pcyt2, ethanolamine-phosphate cytidylyltransferase in Danio rerio [Q5XJC6]

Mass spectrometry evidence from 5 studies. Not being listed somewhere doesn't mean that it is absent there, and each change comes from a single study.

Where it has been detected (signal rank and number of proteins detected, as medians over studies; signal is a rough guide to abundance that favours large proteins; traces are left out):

• ventricle [#820 of 5000 (1 study)]
• atrium [#950 of 5300 (1 study)]
• PAC2 cells [#2300 of 6400 (1 study)]
• larval trunk [#2500 of 5700 (1 study)]
• liver [#3100 of 5200 (1 study)]
• larva [#3500 of 6000 (1 study)]

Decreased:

• zebrafish PAC2 embryonic cell line cultured cells; day 14 (stationary phase) vs day 8 (exponential phase): 1.9-fold (n=4)
• zebrafish PAC2 embryonic cell line cultured cells; day 28 (late stationary phase) vs day 4 (early exponential phase): 6.5-fold (n=3)
• zebrafish PAC2 embryonic cell line cultured cells; day 18 (early stationary phase) vs day 7 (mid-exponential phase): 4.8-fold (n=3)